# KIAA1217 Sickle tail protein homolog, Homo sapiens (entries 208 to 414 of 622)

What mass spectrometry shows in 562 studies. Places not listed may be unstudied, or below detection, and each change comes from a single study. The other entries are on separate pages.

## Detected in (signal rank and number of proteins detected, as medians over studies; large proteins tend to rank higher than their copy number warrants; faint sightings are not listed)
• induced hepatocytes [no. 2500 of 5900 (1 study)]
• head and neck squamous cell carcinoma tumor [no. 3100 of 9200 (1 study)]
• BxPC-3 cells [no. 1900 of 3400 (2 studies)]
• lung [no. 2200 of 4700 (7 studies, 1300 to 2800)]
• RPMI-8226 cells [no. 2600 of 6200 (2 studies, 1700 to 3400)]
• Huh7 cells (Homo sapiens with Severe acute respiratory syndrome coronavirus 2) [no. 2200 of 4200 (1 study)]
• Capan-2 cells [no. 2400 of 4900 (1 study)]
• iPSC-derived cardiac cells [no. 2800 of 6800 (1 study)]
• RCC4 cells [no. 2700 of 6300 (1 study)]
• SW48 cells [no. 2000 of 3400 (1 study)]
• mammary epithelial and breast cancer cell lines [no. 2200 of 4300 (1 study)]
• WaGa cells (Homo sapiens with Merkel cell polyomavirus) [no. 2100 of 4000 (1 study)]
• skin organoid epidermis [no. 2900 of 7100 (1 study)]
• Huh7 cells [no. 3000 of 7800 (6 studies, 1900 to 5000)]
• left ventricle [no. 2400 of 5000 (5 studies, 2100 to 3300)]
• interventricular septum [no. 2500 of 5400 (1 study)]
• H9 embryonic stem cells [no. 2300 of 4600 (1 study)]
• GP2d cells [no. 2800 of 6700 (1 study)]
• SIG-M5 cells [no. 2700 of 5800 (1 study)]
• colon mucosa [no. 2400 of 4600 (2 studies, 2300 to 2400)]
• iPSC-derived podocytes [no. 2000 of 3400 (1 study)]
• cerebellum [no. 2200 of 3800 (1 study)]
• heart [no. 2400 of 4400 (2 studies, 1800 to 2900)]
• HCT116 cells [no. 3200 of 8000 (6 studies, 2500 to 5900)]
• brain [no. 2400 of 4700 (5 studies, 1800 to 3800)]
• H226 cells [no. 2000 of 3100 (1 study)]
• fibroblasts (Homo sapiens with Human betaherpesvirus 5) [no. 3000 of 6900 (1 study)]
• MM.1S cells [no. 2800 of 6100 (6 studies, 1000 to 3600)]
• A549-ACE2 cells (Homo sapiens with Severe acute respiratory syndrome coronavirus 2) [no. 2700 of 5500 (2 studies, 2100 to 3300)]
• SNU-387 cells [no. 2800 of 6300 (2 studies, 2500 to 3200)]
• HFFF-TERT fibroblasts (Homo sapiens with Human betaherpesvirus 5) [no. 3000 of 7000 (2 studies, 1600 to 4400)]
• SK-MEL-28 cells [no. 3700 of 11000 (1 study)]
• iPSC-derived midbrain progenitor cells [no. 2900 of 6700 (1 study)]
• U-937 cells [no. 2700 of 5800 (1 study)]
• A549 cells (Homo sapiens with Influenza A virus) [no. 3400 of 8800 (2 studies, 3000 to 3800)]
• bone marrow mesenchymal stem cells [no. 3000 of 7100 (1 study)]
• liver sinusoidal endothelial cells [no. 3000 of 6800 (1 study)]
• LNCaP cells [no. 2900 of 6400 (4 studies, 890 to 4100)]
• MDA-MB-231-LM2 cells [no. 2700 of 5600 (1 study)]
• skin fibroblasts [no. 2900 of 6400 (2 studies, 2100 to 3700)]
• liver metastasis [no. 3100 of 7000 (1 study)]
• GAMG cells [no. 3100 of 7000 (2 studies, 3000 to 3100)]
• lentoid bodies [no. 3400 of 8700 (1 study)]
• choroid plexus organoids [no. 2900 of 6300 (1 study)]
• primary hepatocytes [no. 2700 of 5400 (2 studies, 2300 to 3200)]
• CaOV3 cells [no. 2700 of 5000 (1 study)]
• prostate tumor orthograft (Homo sapiens with Mus musculus) [no. 2100 of 3100 (1 study)]
• SCC13 cells [no. 2500 of 4400 (1 study)]
• soleus muscle [no. 2300 of 3600 (1 study)]
• proximal tubular epithelial cells [no. 3000 of 6400 (1 study)]
• U251 cells [no. 3100 of 6600 (2 studies, 2700 to 3500)]
• PC-3 cells [no. 3000 of 6400 (7 studies, 800 to 4400)]
• thoracic aorta [no. 3100 of 6800 (1 study)]
• left atrium [no. 2800 of 5300 (1 study)]
• prostate cancer cells [no. 3500 of 8400 (2 studies, 2300 to 4700)]
• skeletal muscle [no. 2600 of 4700 (3 studies, 1300 to 3000)]
• LPS141 cells [no. 3100 of 6600 (1 study)]
• fibroblasts (Homo sapiens with human cytomegalovirus) [no. 3100 of 6600 (1 study)]
• epidermis of skin equivalent [no. 2300 of 3700 (1 study)]
• KYSE-270 cells [no. 3500 of 8300 (1 study)]
• SCaBER cells [no. 2800 of 5400 (1 study)]
• SW620 cells [no. 3300 of 7300 (2 studies, 2500 to 4100)]
• NCI-H292 cells [no. 3000 of 6000 (1 study)]
• high-grade glioma [no. 2600 of 4600 (1 study)]
• MDA-MB-415 cells [no. 2500 of 4000 (1 study)]
• PNT1A cells [no. 2800 of 5300 (1 study)]
• SUM159PT cells [no. 3000 of 6000 (4 studies, 1700 to 3300)]
• dermal microvascular endothelial cells [no. 3200 of 6500 (1 study)]
• RKO cells [no. 3300 of 7000 (3 studies, 2300 to 4800)]
• olfactory mucosa [no. 2300 of 3300 (1 study)]
• A375 cells [no. 3200 of 6500 (8 studies, middle half 2900 to 3300)]
• OKF6/TERT1 cells [no. 2500 of 4100 (1 study)]
• OVSAHO cells [no. 2800 of 5000 (1 study)]
• liver [no. 2800 of 4900 (13 studies, middle half 2400 to 2900)]
• AMO-1 cells [no. 2900 of 5300 (1 study)]
• tonsil [no. 2900 of 5000 (1 study)]
• exocrine pancreas [no. 3100 of 5800 (2 studies, 2900 to 3400)]
• NIH:OVCAR-3 cells [no. 2900 of 4900 (1 study)]
• SaOS-2 cells [no. 3000 of 5400 (2 studies, 2400 to 3700)]
• iPSC-derived cardioids [no. 2800 of 4600 (1 study)]
• hepatocyte spheroids [no. 2500 of 3700 (1 study)]
• foreskin fibroblasts [no. 3600 of 7200 (1 study)]
• cerebral organoids [no. 3500 of 6800 (4 studies, 1700 to 5300)]
• Mast97 cells [no. 4000 of 8700 (1 study)]
• HT-1080 cells [no. 3800 of 8200 (3 studies, 610 to 3900)]
• T-ALL cells [no. 3700 of 7500 (1 study)]
• A549-ACE2 cells [no. 3400 of 6300 (1 study)]
• brain organoids (Homo sapiens with Oropouche virus) [no. 3100 of 5200 (1 study)]
• iPSC-derived cardiomyocytes [no. 3500 of 6500 (3 studies, 3100 to 4000)]
• DLD-1 cells [no. 3200 of 5200 (6 studies, 1100 to 5200)]
• right atrium [no. 3200 of 5200 (2 studies, 3000 to 3300)]
• N/TERT keratinocytes [no. 3000 of 4700 (1 study)]
• colon cancer cells [no. 3500 of 6100 (1 study)]
• myocardium [no. 3400 of 6000 (1 study)]
• T24 cells [no. 3900 of 7700 (2 studies, 3600 to 4300)]
• SNU-423 cells [no. 3600 of 6600 (1 study)]
• synovial fibroblasts [no. 3500 of 6000 (1 study)]
• myotubes [no. 3100 of 4800 (1 study)]
• jejunal enteroids [no. 3700 of 6700 (1 study)]
• cancer-associated fibroblasts [no. 3600 of 6400 (1 study)]
• A549 cells (Homo sapiens with Simian adenovirus Y25 with Severe acute respiratory syndrome coronavirus 2) [no. 3600 of 6400 (1 study)]
• cardiac endothelial cells [no. 4200 of 8400 (1 study)]
• SW1463 cells [no. 4200 of 8600 (1 study)]
• hTERT RPE-1 cells [no. 4000 of 7800 (2 studies, 3900 to 4200)]
• induced pluripotent stem cells [no. 4100 of 7800 (12 studies, middle half 3300 to 4400)]
• PSN1 cells [no. 4400 of 8900 (1 study)]
• liver endothelial cells [no. 4300 of 8400 (1 study)]
• substantia nigra [no. 3300 of 5000 (2 studies)]
• SH-SY5Y cells [no. 4400 of 8900 (4 studies, 1500 to 6700)]
• THP-1 cells (Homo sapiens with Semliki Forest virus) [no. 3300 of 4900 (1 study)]
• pleura [no. 3500 of 5500 (1 study)]
• A-498 cells [no. 4100 of 7400 (1 study)]
• HAP1 cells [no. 4100 of 7100 (9 studies, middle half 2700 to 4800)]
• SW480 cells [no. 4000 of 6900 (5 studies, 2200 to 5600)]
• Hep3B2.1-7 cells [no. 3900 of 6600 (1 study)]
• induced neurons [no. 3900 of 6400 (3 studies, 1500 to 6400)]
• 2-cell embryo [no. 3800 of 6100 (1 study)]
• H441 cells [no. 4300 of 7700 (2 studies, 4200 to 4300)]
• ML-2 cells [no. 3700 of 5800 (1 study)]
• mesangial cells [no. 4000 of 6800 (1 study)]
• A549 cells [no. 4300 of 7500 (11 studies, middle half 3200 to 4800)]
• dermal fibroblasts [no. 3900 of 6300 (2 studies, 2700 to 5100)]
• NB1 cells [no. 4600 of 8300 (2 studies, 3900 to 5300)]
• MIA PaCa-2 cells [no. 4300 of 7400 (2 studies, 2700 to 5900)]
• melanoma [no. 4300 of 7300 (1 study)]
• Flp-In T-REx 293 cells [no. 4700 of 8300 (1 study)]
• glioblastoma cells [no. 4400 of 7200 (3 studies, 950 to 4800)]
• HEK293T cells [no. 4500 of 7500 (4 studies, 2300 to 6300)]
• HFFF-TERT fibroblasts (Homo sapiens with human cytomegalovirus) [no. 4000 of 5800 (1 study)]
• HEK293 cells [no. 4500 of 7200 (9 studies, middle half 4200 to 4700)]
• TIG-3 cells [no. 4400 of 6700 (1 study)]
• Ewing sarcoma cells [no. 4700 of 7300 (1 study)]
• iPSC-derived neurons [no. 5000 of 8100 (2 studies, 4300 to 5600)]
• K029A cells [no. 4500 of 6600 (1 study)]
• pericytes (Homo sapiens with Severe acute respiratory syndrome coronavirus 2) [no. 4500 of 6500 (1 study)]
• HEK293 Flp-In cells [no. 5400 of 8400 (1 study)]
• blood outgrowth endothelial cells [no. 5700 of 8300 (1 study)]
• endothelial colony forming cells [no. 5800 of 8300 (1 study)]

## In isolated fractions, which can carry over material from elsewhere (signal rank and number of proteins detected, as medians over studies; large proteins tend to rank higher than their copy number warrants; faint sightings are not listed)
• angular gyrus, sarkosyl-insoluble fraction [no. 270 of 7500 (1 study)]
• hippocampus, lysis buffer extract [no. 260 of 4300 (1 study)]
• hippocampus, RIPA buffer extract [no. 260 of 4200 (1 study)]
• brain, sarkosyl-insoluble fraction [no. 230 of 2500 (1 study)]
• fibroblasts, organelles (Homo sapiens with Murine respirovirus) [no. 590 of 6700 (1 study)]
• U2OS cells, nucleus [no. 320 of 1600 (1 study)]
• fibroblasts, organelles [no. 700 of 6700 (1 study)]
• T47D cells, mitochondria [no. 400 of 2100 (1 study)]
• retinal pigment epithelium, mitochondria-enriched fraction [no. 630 of 4100 (1 study)]
• cerebral cortex, insoluble fraction [no. 350 of 1200 (1 study)]
• retina, lysis buffer extract [no. 700 of 4400 (1 study)]
• cerebral cortex, synaptoneurosomes [no. 780 of 5400 (1 study)]
• fibroblasts, nucleus (Homo sapiens with Murine respirovirus) [no. 1100 of 6600 (1 study)]
• Caco-2 cells, membranes [no. 660 of 2600 (1 study)]
• fibroblasts, nucleus [no. 1200 of 6600 (1 study)]
• retina, RIPA buffer extract [no. 1200 of 4600 (1 study)]
• fibroblasts, cytosol [no. 1800 of 6100 (1 study)]

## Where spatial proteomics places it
• mitochondrion (UniProt gives cytoplasm and cytoskeleton) [NCI-H1568 cells, NCI-H1975 cells]
• nucleus (UniProt gives cytoplasm and cytoskeleton) [U2OS cells]
• cytosol, including cytoskeleton [U251 cells]
• actin cytoskeleton [HEK293 cells]

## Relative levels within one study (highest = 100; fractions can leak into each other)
• esophagus cancer cell lines 100, upper aerodigestive tract cancer cell lines 78, breast cancer cell lines 74, prostate cancer cell lines 70, down to haematopoietic and lymphoid cancer cell lines 13
• PC-3 cells 100, RERF-LC-KJ cells 8, ABC-1 cells 5
• HCC70 cells 100, HCC1187 cells 70, HCC1954 cells 55, LCC2 cells 53, down to MCF7 cells 28
• HCC1143 cells 100, BT-20 cells 66, HCC1419 cells 61, T47D cells 58, down to CAL-51 cells 26
• HCC2157 cells 100, SUM185PE cells 81, MDA-MB-453 cells 65, BT-549 cells 50, down to MDA-MB-231 cells 45
• hepatocytes 100, liver sinusoidal endothelial cells 24, Kupffer cells 3, hepatic stellate cells 2
• HT-29 cells 100, induced pluripotent stem cells 54, RKO cells 21
• embryoid bodies 100, embryonic stem cells 62, foreskin fibroblasts 51
• embryoid bodies 100, embryonic stem cells 42, foreskin fibroblasts 42
• SUP-B15 cells 100, CCRF-SB cells 44, HAL-01 cells 39, RPMI-8402 cells 39, down to COG-LL-319h cells 7
• SU.86.86 cells 100, TT cells 85, KYSE-270 cells 40
• CAL-33 cells 100, Jurkat cells 24, HEK293T cells 12, SK-N-AS cells 6
• stromal vascular fraction 100, white adipose tissue 68, adipocytes 10
• U2OS cells 100, RPE1 cells 31, HCT116 cells 26, HEK293T cells 10
• SNU-387 cells 100, HuH-6 cells 68, HepG2 cells 48, HuH-1 cells 28, down to PH5CH hepatocytes 4
• AsPC-1 cells 100, SW1990 cells 94, PANC-1 cells 68, HPAC cells 63, down to Panc 10.05 cells 22
• LNCaP cells 100, U2OS cells 77, GAMG cells 31, K562 cells 23, down to RKO cells 3
• SNU-387 cells 100, Huh-6 cells 69, HepG2 cells 49, HuH-1 cells 28, down to PH5CH-LTm cells 1
• KURAMOCHI cells 100, JHOC-5 cells 40, CaOV3 cells 33, OVSAHO cells 27, down to IGROV1 cells 13

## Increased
• ZDHHC9 knockdown vs control shRNA — human 143B osteosarcoma cells — 1.6x (n=3)
• influenza A virus infection (18 h) vs mock — human A549 cells — 1.7x (n=3)
• IFN-beta deltaS13 10x vs mock — human A549 lung epithelial cells carrying an ISG15-promoter Renilla reporter (AIR cells) — 1.9x (n=3)
• osteogenic induction for 14 days vs growth medium (day 0), mock control cells — human ASC/TERT1 adipose-derived mesenchymal stem cells carrying an empty vector — 1.8x (n=3)
• doxycycline-induced EWSR1-FLI1 knockdown vs untreated — human CHLA-10 Ewing sarcoma cells with doxycycline-inducible EWSR1-FLI1 shRNA — 1.8x (n=3)
• covalent PIN1 inhibitor CL41 vs DMSO — cultured human cells — 2.2x (n=2)
• covalent PIN1 inhibitor CL71 vs DMSO — cultured human cells — 2.2x (n=2)
• covalent PIN1 inhibitor CL74 vs DMSO — cultured human cells — 1.8x (n=2)
• embryoid body differentiation vs undifferentiated stem cells — embryoid bodies differentiated from human H9 embryonic stem cells vs human H9 embryonic stem cells — 1.6x (n=3)
• embryoid body differentiation vs undifferentiated stem cells — embryoid bodies differentiated from human HS980 embryonic stem cells vs human HS980 embryonic stem cells — 2.3x (n=3)
• DAP5 shRNA knockdown vs non-targeting shRNA — human H9 embryonic stem cells grown on Matrigel after passage on mouse feeder fibroblasts — 1.5x (n=4)
• neoplastic parenchyma vs histologically healthy acinar parenchyma — microdissected parenchymal regions of pancreas from pancreatic ductal adenocarcinoma patients — 1.7x (n=9)
• auxin-induced UPF1 depletion (15 h) vs DMSO — human HCT116 cells with auxin-inducible degron-tagged UPF1 — 1.7x (n=5)
• auxin-induced UPF1 depletion (18 h) vs DMSO — human HCT116 cells with auxin-inducible degron-tagged UPF1 — 1.7x (n=5)
• auxin-induced UPF1 depletion (24 h) vs DMSO — human HCT116 cells with auxin-inducible degron-tagged UPF1 — 2.3x (n=4)
• KRAS G13D vs wild-type KRAS expression — human HEK293 Flp-In T-REx cells with tetracycline-induced KRAS-APEX2 fusion — 1.8x (n=3)
• COX6B1 knockout vs wild type — human HEK293 cells — 1.8x (n=3)
• ATP5F1B knockout vs wild type — human HEK293 cells — 3.2x (n=3)
• hypoxia (1% O2, 1 week) vs normoxia (21% O2) — human HEK293 wild-type cells — 1.6x (n=3)
• elesclomol with CuCl2 vs vehicle (DMSO) — human HT-1080 fibrosarcoma cells — 1.3x (n=3)
• RSL3 vs vehicle (DMSO) — human HT-1080 fibrosarcoma cells — 1.6x (n=3)
• PSTK knockout vs wild type — human HT-1080 cells — 2.7x (n=5)
• PSTK knockout vs wild type, both treated with BSO — human HT-1080 cells — 2.2x (n=5)
• PHD2 and GSTP1 double knockout vs control — human HT29 colorectal cancer cells — 2x (n=3)
• replicative senescent vs proliferative — NP-40-insoluble fraction of human IMR90 lung fibroblasts — 1.6x (n=4)
• replicative senescent vs proliferative, both ATP-supplemented — NP-40-insoluble fraction of human IMR90 lung fibroblasts — 1.6x (n=4)
• replicative senescent vs proliferative — NP-40-soluble fraction of human IMR90 lung fibroblasts — 2.7x (n=4)
• replicative senescent vs proliferative, both ATP-supplemented — NP-40-soluble fraction of human IMR90 lung fibroblasts — 2.9x (n=4)
• replicative senescent vs proliferative — total lysate of human IMR90 lung fibroblasts — 1.9x (n=4)